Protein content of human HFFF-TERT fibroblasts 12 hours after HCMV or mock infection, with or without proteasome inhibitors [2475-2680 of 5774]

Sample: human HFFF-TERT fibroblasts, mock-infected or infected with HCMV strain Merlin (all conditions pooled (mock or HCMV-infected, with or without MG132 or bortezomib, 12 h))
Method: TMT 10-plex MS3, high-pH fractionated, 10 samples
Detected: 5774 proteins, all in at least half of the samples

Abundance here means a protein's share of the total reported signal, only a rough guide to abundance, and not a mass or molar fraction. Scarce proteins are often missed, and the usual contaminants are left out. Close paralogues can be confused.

rank	gene	description	matched_species	share (ppm)
2475	PCNT	Pericentrin	Homo sapiens	89
2476	STAT5A	Signal transducer and activator of transcription 5A	Homo sapiens	89
2477	NDUFAF1	Complex I intermediate-associated protein 30, mitochondrial	Homo sapiens	89
2478	WBP2	WW domain-binding protein 2	Homo sapiens	89
2479	EIF1B	Eukaryotic translation initiation factor 1b	Homo sapiens	89
2480	WDR46	WD repeat-containing protein 46	Homo sapiens	89
2481	WDR19	WD repeat-containing protein 19	Homo sapiens	89
2482	MFAP1	Microfibrillar-associated protein 1	Homo sapiens	89
2483	TBC1D4	TBC1 domain family member 4	Homo sapiens	88
2484	SGCD	Delta-sarcoglycan	Homo sapiens	88
2485	COG2	Conserved oligomeric Golgi complex subunit 2	Homo sapiens	88
2486	MRPS25	Small ribosomal subunit protein mS25	Homo sapiens	88
2487	DCK	Deoxycytidine kinase	Homo sapiens	88
2488	HSD17B11	Estradiol 17-beta-dehydrogenase 11	Homo sapiens	88
2489	PARN	Poly(A)-specific ribonuclease PARN	Homo sapiens	88
2490	IMPDH1	Inosine-5'-monophosphate dehydrogenase 1	Homo sapiens	88
2491	CDK13	Cyclin-dependent kinase 13	Homo sapiens	88
2492	ANK1	Ankyrin-1	Homo sapiens	88
2493	VAMP7	Vesicle-associated membrane protein 7	Homo sapiens	88
2494	MFGE8	Lactadherin	Homo sapiens	88
2495	ZC3H7B	Zinc finger CCCH domain-containing protein 7B	Homo sapiens	88
2496	TXNDC17	Thioredoxin domain-containing protein 17	Homo sapiens	88
2497	CTNNA2	Catenin alpha-2	Homo sapiens	88
2498	GATD3	Glutamine amidotransferase-like class 1 domain-containing protein 3, mitochondrial	Homo sapiens	88
2499	TOR1AIP2	Torsin-1A-interacting protein 2	Homo sapiens	88
2500	GNL1	Guanine nucleotide-binding protein-like 1	Homo sapiens	88
2501	EDC3	Enhancer of mRNA-decapping protein 3	Homo sapiens	88
2502	TFB1M	Dimethyladenosine transferase 1, mitochondrial	Homo sapiens	88
2503	UPF2	Regulator of nonsense transcripts 2	Homo sapiens	88
2504	NCSTN	Nicastrin	Homo sapiens	88
2505	GRWD1	Glutamate-rich WD repeat-containing protein 1	Homo sapiens	88
2506	UHRF1	E3 ubiquitin-protein ligase UHRF1	Homo sapiens	88
2507	NDUFA13	NADH dehydrogenase [ubiquinone] 1 alpha subcomplex subunit 13	Homo sapiens	88
2508	ANTXR2	Anthrax toxin receptor 2	Homo sapiens	88
2509	SACM1L	Phosphatidylinositol-3-phosphatase SAC1	Homo sapiens	88
2510	KIF2A	Kinesin-like protein KIF2A	Homo sapiens	87
2511	CTSC	Dipeptidyl peptidase 1	Homo sapiens	87
2512	OSBPL3	Oxysterol-binding protein-related protein 3	Homo sapiens	87
2513	TAF15	TATA-binding protein-associated factor 2N	Homo sapiens	87
2514	RPLP1	Large ribosomal subunit protein P1	Homo sapiens	87
2515	APLP2	Amyloid beta precursor like protein 2	Homo sapiens	87
2516	GCLC	Glutamate--cysteine ligase catalytic subunit	Homo sapiens	87
2517	RFLNB	Refilin-B	Homo sapiens	87
2518	RBM12B	RNA-binding protein 12B	Homo sapiens	87
2519	RNF187	E3 ubiquitin-protein ligase RNF187	Homo sapiens	87
2520	PTP4A1	Protein tyrosine phosphatase type IVA 1	Homo sapiens	87
2521	AFF4	AF4/FMR2 family member 4	Homo sapiens	87
2522	COPS3	COP9 signalosome complex subunit 3	Homo sapiens	87
2523	RABEP2	Rab GTPase-binding effector protein 2	Homo sapiens	87
2524	QDPR	Dihydropteridine reductase	Homo sapiens	87
2525	TBL1XR1	F-box-like/WD repeat-containing protein TBL1XR1	Homo sapiens	87
2526	CELF1	CUGBP Elav-like family member 1	Homo sapiens	87
2527	STRN	Striatin	Homo sapiens	87
2528	DHX16	Pre-mRNA-splicing factor ATP-dependent RNA helicase DHX16	Homo sapiens	87
2529	CLTB	Clathrin light chain B	Homo sapiens	87
2530	WDR43	WD repeat-containing protein 43	Homo sapiens	87
2531	CDC27	Cell division cycle protein 27 homolog	Homo sapiens	87
2532	MORF4L2	Mortality factor 4-like protein 2	Homo sapiens	87
2533	PPAT	Amidophosphoribosyltransferase	Homo sapiens	86
2534	TSFM	Elongation factor Ts, mitochondrial	Homo sapiens	86
2535	RAB32	Ras-related protein Rab-32	Homo sapiens	86
2536	LEMD3	Inner nuclear membrane protein Man1	Homo sapiens	86
2537	LAS1L	Ribosomal biogenesis protein LAS1L	Homo sapiens	86
2538	SRSF5	Serine/arginine-rich splicing factor 5	Homo sapiens	86
2539	PRCP	Lysosomal Pro-X carboxypeptidase	Homo sapiens	86
2540	COG1	Conserved oligomeric Golgi complex subunit 1	Homo sapiens	86
2541	S100A16	Protein S100-A16	Homo sapiens	86
2542	EXOC5	Exocyst complex component 5	Homo sapiens	86
2543	EMC7	Endoplasmic reticulum membrane protein complex subunit 7	Homo sapiens	86
2544	UL84	Protein UL84	Human cytomegalovirus	86
2545	TAOK3	Serine/threonine-protein kinase TAO3	Homo sapiens	86
2546	PURA	Transcriptional activator protein Pur-alpha	Homo sapiens	86
2547	UBL4A	Ubiquitin-like protein 4A	Homo sapiens	86
2548	DHX40	Probable ATP-dependent RNA helicase DHX40	Homo sapiens	86
2549	ATG3	Ubiquitin-like-conjugating enzyme ATG3	Homo sapiens	86
2550	MRPS35	Small ribosomal subunit protein mS35	Homo sapiens	86
2551	RPL28	Large ribosomal subunit protein eL28	Homo sapiens	86
2552	CTBP1	C-terminal-binding protein 1	Homo sapiens	86
2553	HMBS	Porphobilinogen deaminase	Homo sapiens	86
2554	CMAS	N-acylneuraminate cytidylyltransferase	Homo sapiens	86
2555	TFIP11	Tuftelin-interacting protein 11	Homo sapiens	86
2556	KIF1C	Kinesin-like protein KIF1C	Homo sapiens	86
2557	DHX37	Probable ATP-dependent RNA helicase DHX37	Homo sapiens	86
2558	ITSN1	Intersectin-1	Homo sapiens	86
2559	SSR4	Translocon-associated protein subunit delta	Homo sapiens	86
2560	P3H4	Endoplasmic reticulum protein SC65	Homo sapiens	86
2561	PAK5	Serine/threonine-protein kinase PAK 5	Homo sapiens	86
2562	CSTF2	Cleavage stimulation factor subunit 2	Homo sapiens	86
2563	MSX2	Homeobox protein MSX-2	Homo sapiens	86
2564	ATP5PF	ATP synthase peripheral stalk subunit F6, mitochondrial	Homo sapiens	85
2565	PAK3	Serine/threonine-protein kinase PAK 3	Homo sapiens	85
2566	POM121	Nuclear envelope pore membrane protein POM 121	Homo sapiens	85
2567	LYPLA1	Acyl-protein thioesterase 1	Homo sapiens	85
2568	DUSP12	Dual specificity protein phosphatase 12	Homo sapiens	85
2569	MAP4K4	Mitogen-activated protein kinase kinase kinase kinase 4	Homo sapiens	85
2570	AK3	GTP:AMP phosphotransferase AK3, mitochondrial	Homo sapiens	85
2571	CARHSP1	Calcium-regulated heat-stable protein 1	Homo sapiens	85
2572	DIS3L2	DIS3-like exonuclease 2	Homo sapiens	85
2573	KIDINS220	Kinase D-interacting substrate of 220 kDa	Homo sapiens	85
2574	PHLDA1	Pleckstrin homology-like domain family A member 1	Homo sapiens	85
2575	SDCBP	Syntenin-1	Homo sapiens	85
2576	NCOA7	Nuclear receptor coactivator 7	Homo sapiens	85
2577	MRPL28	Large ribosomal subunit protein bL28m	Homo sapiens	85
2578	ZZZ3	ZZ-type zinc finger-containing protein 3	Homo sapiens	85
2579	AACS	Acetoacetyl-CoA synthetase	Homo sapiens	85
2580	FYTTD1	UAP56-interacting factor	Homo sapiens	85
2581	ELP2	Elongator complex protein 2	Homo sapiens	85
2582	EMC3	ER membrane protein complex subunit 3	Homo sapiens	85
2583	MTCL1	Microtubule cross-linking factor 1	Homo sapiens	85
2584	CTSA	Lysosomal protective protein	Homo sapiens	85
2585	PTRH2	Peptidyl-tRNA hydrolase 2, mitochondrial	Homo sapiens	85
2586	TOMM34	Mitochondrial import receptor subunit TOM34	Homo sapiens	85
2587	BAZ1A	Bromodomain adjacent to zinc finger domain protein 1A	Homo sapiens	85
2588	CUX1	Homeobox protein cut-like 1	Homo sapiens	85
2589	ARIH1	E3 ubiquitin-protein ligase ARIH1	Homo sapiens	84
2590	LRCH3	DISP complex protein LRCH3	Homo sapiens	84
2591	TRIM33	E3 ubiquitin-protein ligase TRIM33	Homo sapiens	84
2592	EFHD1	EF-hand domain-containing protein D1	Homo sapiens	84
2593	SF3B4	Splicing factor 3B subunit 4	Homo sapiens	84
2594	ETFDH	Electron transfer flavoprotein-ubiquinone oxidoreductase, mitochondrial	Homo sapiens	84
2595	AAK1	AP2-associated protein kinase 1	Homo sapiens	84
2596	ARL14EP	ARL14 effector protein	Homo sapiens	84
2597	ATXN2L	Ataxin-2-like protein	Homo sapiens	84
2598	SLC44A2	Choline transporter-like protein 2	Homo sapiens	84
2599	RMDN2	Regulator of microtubule dynamics protein 2	Homo sapiens	84
2600	OAS3	2'-5'-oligoadenylate synthase 3	Homo sapiens	84
2601	CALHM5	Calcium homeostasis modulator protein 5	Homo sapiens	84
2602	EPM2AIP1	EPM2A-interacting protein 1	Homo sapiens	84
2603	LSM7	U6 snRNA-associated Sm-like protein LSm7	Homo sapiens	84
2604	H1-1	Histone H1.1	Homo sapiens	84
2605	COX6C	Cytochrome c oxidase subunit 6C	Homo sapiens	84
2606	NELFE	Negative elongation factor E	Homo sapiens	84
2607	SPC25	Kinetochore protein Spc25	Homo sapiens	84
2608	KANK1	KN motif and ankyrin repeat domain-containing protein 1	Homo sapiens	84
2609	RBM4	RNA-binding protein 4	Homo sapiens	84
2610	HMGB2	High mobility group protein B2	Homo sapiens	84
2611	ALDH1B1	Aldehyde dehydrogenase X, mitochondrial	Homo sapiens	84
2612	SUPV3L1	ATP-dependent RNA helicase SUPV3L1, mitochondrial	Homo sapiens	84
2613	PC	Pyruvate carboxylase, mitochondrial	Homo sapiens	84
2614	UBE2A	Ubiquitin-conjugating enzyme E2 A	Homo sapiens	83
2615	STIM1	Stromal interaction molecule 1	Homo sapiens	83
2616	BRK1	Protein BRICK1	Homo sapiens	83
2617	ABRAXAS2	BRISC complex subunit Abraxas 2	Homo sapiens	83
2618	HINT3	Adenosine 5'-monophosphoramidase HINT3	Homo sapiens	83
2619	COL3A1	Collagen alpha-1(III) chain	Homo sapiens	83
2620	FKBP2	Peptidyl-prolyl cis-trans isomerase FKBP2	Homo sapiens	83
2621	SNX8	Sorting nexin-8	Homo sapiens	83
2622	ARFGAP1	ADP-ribosylation factor GTPase-activating protein 1	Homo sapiens	83
2623	ELOB	Elongin-B	Homo sapiens	83
2624	SIPA1L1	Signal-induced proliferation-associated 1-like protein 1	Homo sapiens	83
2625	BUD31	Protein BUD31 homolog	Homo sapiens	83
2626	MCMBP	Mini-chromosome maintenance complex-binding protein	Homo sapiens	83
2627	MX1	Interferon-induced GTP-binding protein Mx1	Homo sapiens	83
2628	NEDD8	Ubiquitin-like protein NEDD8	Homo sapiens	83
2629	UL54	DNA polymerase catalytic subunit	Human cytomegalovirus	83
2630	LNPEP	Leucyl-cystinyl aminopeptidase	Homo sapiens	83
2631	WASH2P	WAS protein family homolog 2	Homo sapiens	83
2632	VPS33B	Vacuolar protein sorting-associated protein 33B	Homo sapiens	83
2633	CYRIB	CYFIP-related Rac1 interactor B	Homo sapiens	83
2634	TRIM32	E3 ubiquitin-protein ligase TRIM32	Homo sapiens	83
2635	LARP4	La-related protein 4	Homo sapiens	83
2636	GALK1	Galactokinase	Homo sapiens	83
2637	VPS37A	Vacuolar protein sorting-associated protein 37A	Homo sapiens	83
2638	PTPRF	Receptor-type tyrosine-protein phosphatase F	Homo sapiens	83
2639	LARP6	La-related protein 6	Homo sapiens	83
2640	UTP25	U3 small nucleolar RNA-associated protein 25 homolog	Homo sapiens	83
2641	RBBP9	Serine hydrolase RBBP9	Homo sapiens	83
2642	STX4	Syntaxin-4	Homo sapiens	83
2643	LONP2	Lon protease homolog 2, peroxisomal	Homo sapiens	83
2644	ZFYVE1	Zinc finger FYVE domain-containing protein 1	Homo sapiens	83
2645	TACC2	Transforming acidic coiled-coil-containing protein 2	Homo sapiens	83
2646	PCM1	Pericentriolar material 1 protein	Homo sapiens	83
2647	RBM27	RNA-binding protein 27	Homo sapiens	83
2648	PKN1	Serine/threonine-protein kinase N1	Homo sapiens	83
2649	L3MBTL3	Lethal(3)malignant brain tumor-like protein 3	Homo sapiens	83
2650	NKIRAS1	NF-kappa-B inhibitor-interacting Ras-like protein 1	Homo sapiens	82
2651	ADPRS	ADP-ribosylhydrolase ARH3	Homo sapiens	82
2652	GSTT2	Glutathione S-transferase theta-2	Homo sapiens	82
2653	MED1	Mediator of RNA polymerase II transcription subunit 1	Homo sapiens	82
2654	DTD1	D-aminoacyl-tRNA deacylase 1	Homo sapiens	82
2655	NUP43	Nucleoporin Nup43	Homo sapiens	82
2656	RABL6	Rab-like protein 6	Homo sapiens	82
2657	PPP6R2	Serine/threonine-protein phosphatase 6 regulatory subunit 2	Homo sapiens	82
2658	MCCC2	Methylcrotonoyl-CoA carboxylase beta chain, mitochondrial	Homo sapiens	82
2659	CASP4	Caspase-4	Homo sapiens	82
2660	METTL3	N(6)-adenosine-methyltransferase catalytic subunit METTL3	Homo sapiens	82
2661	AIFM2	Ferroptosis suppressor protein 1	Homo sapiens	82
2662	SH3PXD2A	SH3 and PX domain-containing protein 2A	Homo sapiens	82
2663	YRDC	Threonylcarbamoyl-AMP synthase	Homo sapiens	82
2664	DPF2	Zinc finger protein ubi-d4	Homo sapiens	82
2665	PGM2L1	Glucose 1,6-bisphosphate synthase	Homo sapiens	81
2666	MEAF6	Chromatin modification-related protein MEAF6	Homo sapiens	81
2667	CWC27	Spliceosome-associated protein CWC27 homolog	Homo sapiens	81
2668	BIN1	Myc box-dependent-interacting protein 1	Homo sapiens	81
2669	RPF2	Ribosome production factor 2 homolog	Homo sapiens	81
2670	ATL2	Atlastin-2	Homo sapiens	81
2671	PUM1	Pumilio homolog 1	Homo sapiens	81
2672	SLC25A12	Electrogenic aspartate/glutamate antiporter SLC25A12, mitochondrial	Homo sapiens	81
2673	FSTL1	Follistatin-related protein 1	Homo sapiens	81
2674	STRIP1	Striatin-interacting protein 1	Homo sapiens	81
2675	TCF4	Transcription factor 4	Homo sapiens	81
2676	GTF2F1	General transcription factor IIF subunit 1	Homo sapiens	81
2677	TICAM2	TIR domain-containing adapter molecule 2	Homo sapiens	81
2678	PPP3CA	Protein phosphatase 3 catalytic subunit alpha	Homo sapiens	81
2679	CEMIP2	Cell surface hyaluronidase CEMIP2	Homo sapiens	81
2680	MEAK7	MTOR-associated protein MEAK7	Homo sapiens	81